Rattus norvegicus Ptprd protein-tyrosine-phosphatase

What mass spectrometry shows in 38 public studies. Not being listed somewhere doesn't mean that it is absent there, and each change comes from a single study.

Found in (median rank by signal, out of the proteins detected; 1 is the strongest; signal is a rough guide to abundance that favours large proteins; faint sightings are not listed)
• nucleus accumbens | no. 540 of 5900 (2 studies, 290 to 780)
• cerebrospinal fluid | no. 280 of 730 (2 studies, 270 to 300)
• medial amygdala | no. 710 of 4500 (1 study)
• neurointermediate lobe of pituitary | no. 1000 of 7400 (2 studies, 700 to 1400)
• hippocampus | no. 880 of 4400 (9 studies, middle half 780 to 1200)
• brain | no. 850 of 3900 (3 studies, 370 to 1700)
• spinal cord | no. 1100 of 6700 (2 studies, 150 to 2100)
• visual cortex | no. 600 of 1900 (1 study)
• neocortex | no. 840 of 3300 (1 study)
• frontal cortex | no. 1200 of 5800 (2 studies, 460 to 1900)
• urine | no. 710 of 1900 (1 study)
• trigeminal ganglion | no. 1200 of 4800 (1 study)
• cortical neurons | no. 1400 of 4700 (1 study)
• cerebellar white matter | no. 1700 of 4900 (1 study)
• medial prefrontal cortex | no. 1700 of 4500 (1 study)
• heart | no. 2300 of 6700 (1 study)
• kidney | no. 2400 of 6500 (2 studies, 2000 to 2800)
• liver | no. 1900 of 3900 (2 studies, 1600 to 2200)
• cerebellum molecular layer | no. 2200 of 5100 (1 study)
• bone marrow mesenchymal stromal cells | no. 2700 of 7300 (1 study)
• skeletal muscle | no. 2200 of 3400 (1 study)
• glomerulus | no. 3000 of 6200 (1 study)
• lung | no. 5000 of 7600 (2 studies, 3400 to 6500)

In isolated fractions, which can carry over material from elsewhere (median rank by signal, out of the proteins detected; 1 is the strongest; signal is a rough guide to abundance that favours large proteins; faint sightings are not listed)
• frontal cortex, synaptosomes | no. 320 of 6700 (1 study)
• hippocampus, synaptoneurosomes | no. 400 of 3800 (1 study)
• L6 myoblasts, membranes | no. 990 of 6200 (1 study)

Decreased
• membrane-enriched fraction of rat L6 myoblast cell line differentiated into myotubes; 1 day of differentiation vs undifferentiated myoblasts: 1.3× (n=3)
• membrane-enriched fraction of rat L6 myoblast cell line differentiated into myotubes; 3 days of differentiation vs undifferentiated myoblasts: 1.8× (n=3)
• membrane-enriched fraction of rat L6 myoblast cell line differentiated into myotubes; 7-day myotubes vs undifferentiated myoblasts: 2× (n=3)
• liver of adult female Wistar rats; pregnancy (day 18 of gestation) vs non-pregnant: 1.6× (n=7)
• lung tissue of rats; 6 h after oleic acid vs before treatment: 1.9× (n=3)
• neonatal rat ventricular myocytes in culture; Tbx18 transduction vs GFP transduction: 1.8× (n=5)

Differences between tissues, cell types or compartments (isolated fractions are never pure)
• Rattus norvegicus brain; synaptic vesicle fraction vs synaptosome fraction: 2.9× lower (n=3)
• Rattus norvegicus; tubules vs glomeruli, after ex vivo perifusion: 4.3× lower (n=3)
• Rattus norvegicus; lung vs kidney: 1.5× lower (n=4)